== Mus musculus Cpne5 Copine-5 ==

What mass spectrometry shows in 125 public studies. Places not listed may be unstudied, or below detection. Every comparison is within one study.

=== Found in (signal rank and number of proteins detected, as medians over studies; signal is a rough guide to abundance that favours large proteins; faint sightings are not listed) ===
striatum — no. 720 of 4700 (11 studies, middle half 600 to 970)
liver-recruited macrophages — no. 830 of 4600 (1 study)
frontal cortex — no. 1100 of 5400 (2 studies, 440 to 1700)
corpus callosum — no. 1200 of 5100 (2 studies, 460 to 1800)
nucleus accumbens — no. 770 of 1700 (4 studies, 320 to 940)
cerebral cortex — no. 1400 of 5000 (13 studies, middle half 1100 to 1600)
brain — no. 1600 of 5800 (35 studies, middle half 1300 to 2000)
caudate putamen — no. 840 of 1500 (1 study)
neural retina — no. 1900 of 6200 (2 studies, 1800 to 2100)
prefrontal cortex — no. 1800 of 5600 (4 studies, 860 to 3400)
motor cortex — no. 1100 of 2100 (1 study)
dentate gyrus — no. 1800 of 4700 (1 study)
hippocampus — no. 2200 of 5300 (21 studies, middle half 1400 to 3200)
medial prefrontal cortex — no. 1500 of 2400 (1 study)
alveolar macrophages — no. 1900 of 4000 (1 study)
cortical neurons — no. 1900 of 3300 (3 studies, 1200 to 5000)
cortex — no. 2400 of 5400 (2 studies, 960 to 3900)
thoracic aorta — no. 3000 of 7900 (1 study)
thalamus — no. 3400 of 8800 (1 study)
forebrain excitatory neurons — no. 2600 of 4700 (1 study)
retina — no. 2800 of 5400 (6 studies, 1400 to 3500)
right atrium — no. 2900 of 5500 (2 studies, 2500 to 3200)
cortical GFP-negative cells — no. 2700 of 4700 (1 study)
hypothalamus — no. 3100 of 6200 (4 studies, 890 to 4100)
neocortex — no. 3100 of 5100 (1 study)
midbrain — no. 3100 of 5100 (1 study)
primary neurons — no. 5000 of 9200 (1 study)
liver — no. 5400 of 11000 (1 study)
kidney — no. 6000 of 11000 (1 study)

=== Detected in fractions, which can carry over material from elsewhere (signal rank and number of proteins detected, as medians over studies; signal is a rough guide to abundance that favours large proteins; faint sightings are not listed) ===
striatum, synaptosomes — no. 200 of 7800 (1 study)
striatum, extracellular vesicles — no. 130 of 790 (1 study)
brain, extracellular vesicles — no. 310 of 1700 (4 studies, 240 to 390)
retina, membranes — no. 540 of 4200 (1 study)
cerebral cortex, synaptoneurosomes — no. 990 of 8600 (1 study)
striatum synaptosomes, synaptosomes — no. 540 of 2500 (1 study)
brain, synaptoneurosomes — no. 710 of 4300 (1 study)
brain, synaptic vesicles — no. 800 of 3100 (1 study)
cerebral cortex, synaptosomes — no. 1300 of 8100 (1 study)
brain, membranes — no. 1400 of 4600 (1 study)

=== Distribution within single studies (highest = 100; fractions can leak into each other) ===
brain 100, liver 30, kidney 23
frontal cortex 100, striatum 88, olfactory bulb 64, septum 36, down to hippocampus 30

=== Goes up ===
APP NL-G-F knock-in vs wild type, 12 months old — CD11b-positive microglia isolated from cerebrum of mice — 1.8x (n=3)

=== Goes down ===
zygotene vs leptotene spermatocytes — sorted male germ cells from mouse testis — quantified only in Leptotene (n=3)
R6/2 vs non-carrier, both with astrocyte-targeted ZFP — striatum of mice — 2.9x (n=3)

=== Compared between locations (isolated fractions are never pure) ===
isolated brain endothelial cells vs full brain tissue — Mus musculus — 9.7x lower (n=4)
cerebellum vs frontal cortex — Mus musculus — 38x lower (n=8)
hippocampus vs cerebral cortex — Mus musculus — 6.2x lower (n=16)
kidney vs brain — Mus musculus — 4.5x lower (n=2)
liver vs brain — Mus musculus — 3.4x lower (n=2)
right atrium vs right ventricle — heart tissue of mice — quantified only in right atrium (n=3)

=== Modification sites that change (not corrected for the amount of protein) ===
S140 phosphorylation (Q8JZW4): pilocarpine-induced status epilepticus vs mock treatment, both 24 h after, diazepam given to both — hippocampus of adult male C57BL/6N mice — 1.6x lower (n=4)